## Macaca mulatta ARL15 (ADP-ribosylation factor-like protein 15)

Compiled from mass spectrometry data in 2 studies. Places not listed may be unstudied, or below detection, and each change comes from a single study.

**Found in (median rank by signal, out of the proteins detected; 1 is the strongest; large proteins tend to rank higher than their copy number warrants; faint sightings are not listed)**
frontal pole  rank 1800 of 6000 (1 study)
supramarginal gyrus  rank 2100 of 6200 (1 study)
seminal plasma  rank 1100 of 1600 (1 study)
skin of back  rank 2000 of 5300 (1 study)
hippocampus  rank 2200 of 5800 (1 study)
hypothalamus  rank 2500 of 6100 (1 study)
superior temporal gyrus  rank 2500 of 6000 (1 study)
kidney  rank 2900 of 5900 (1 study)
adrenal gland  rank 3400 of 7100 (1 study)
pituitary gland  rank 3500 of 7200 (1 study)
uterus  rank 2900 of 4800 (1 study)
lung  rank 3300 of 6200 (1 study)
spleen  rank 3400 of 6400 (1 study)
cecum  rank 3900 of 6500 (1 study)
ileocecum  rank 3600 of 5300 (1 study)
stomach  rank 4500 of 6600 (1 study)
thymus  rank 4600 of 6800 (1 study)